Title: ysgA (Putative carboxymethylenebutenolidase) in Escherichia coli

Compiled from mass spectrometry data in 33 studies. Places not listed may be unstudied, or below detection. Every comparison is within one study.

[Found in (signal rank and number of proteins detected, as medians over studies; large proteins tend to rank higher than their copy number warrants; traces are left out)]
- cultured cells (Escherichia coli with Escherichia phage hildybeyeler) | rank 940 of 2400 (1 study)
- cultured cells | rank 830 of 1800 (28 studies, middle half 680 to 950)
- cultured cells (Escherichia coli with Piromyces finnis) | rank 870 of 1600 (1 study)
- biofilm | rank 1100 of 2200 (2 studies, 860 to 1400)

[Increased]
- editing-deficient IleRS vs wild-type IleRS, both with clpB deletion and norvaline added [Escherichia coli K-12 cells]: 1.5-fold (n=4)
- 5x rnpA49 amplification vs rnpA49 parent, both at 30 C [Escherichia coli K-12 MG1655 cultures]: 1.4-fold (n=2)

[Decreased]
- 90 min outgrowth vs stationary phase (0 min) [Escherichia coli K-12 cells growing in LB]: 33-fold (n=2)
- nitroxoline-resistant mutant M1 vs wild type [Escherichia coli ATCC 25922 grown to early stationary phase in Mueller-Hinton broth]: 2.5-fold (n=4)
- nitroxoline-resistant mutant M7 vs wild type [Escherichia coli ATCC 25922 grown to early stationary phase in Mueller-Hinton broth]: 2-fold (n=4)
- evolved K4Me2 vs K4e parental strain, during mevalonate production [engineered formatotrophic Escherichia coli K4 strains carrying the mevalonate pathway plasmid]: 2.6-fold (n=4)
- glucose plus casamino acids vs glucose only, wild type [Escherichia coli BW25113 cells grown in M9 minimal medium]: 2.8-fold (n=3)
- glucose plus casamino acids vs glucose only, argR deletion [Escherichia coli BW25113 cells grown in M9 minimal medium]: 1.9-fold (n=3)
- glucose plus casamino acids vs glucose only, strain LY177 [Escherichia coli cells grown in M9 minimal medium]: 3.7-fold (n=3)
- tolC ybjP double deletion vs wild type, stationary phase [Escherichia coli BW25113 cells grown in Mueller Hinton broth, stationary phase]: 1.5-fold (n=3)
- 0.05 mM IPTG vs no IPTG, phaB plasmid [engineered E. coli strain MX203 cultures]: 3.3-fold (n=3)
- 0.5 mM IPTG vs no IPTG, phaB plasmid [engineered E. coli strain MX203 cultures]: 3.3-fold (n=3)